Rattus norvegicus Mideas (Mitotic deacetylase associated SANT domain protein)

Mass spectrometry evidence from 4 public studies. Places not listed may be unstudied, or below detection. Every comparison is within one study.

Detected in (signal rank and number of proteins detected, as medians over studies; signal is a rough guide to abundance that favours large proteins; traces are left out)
- glomerulus  rank 2500 of 6200 (1 study)
- bone marrow mesenchymal stromal cells  rank 4900 of 7300 (1 study)
- INS-1E cells  rank 6100 of 10000 (1 study)

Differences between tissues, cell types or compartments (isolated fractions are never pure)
- Rattus norvegicus INS-1E cells | nucleus vs total lysate | 2× higher (n=3)
- Rattus norvegicus | tubules vs glomeruli, after ex vivo perifusion | 290× lower (n=3)

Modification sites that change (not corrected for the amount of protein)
- S456 phosphorylation (D4ACA6): rat cardiac cells in an in vitro model of myocardial hypertrophy and fibrosis | myocardial hypertrophy and fibrosis model vs control | 1.7× lower (n=3)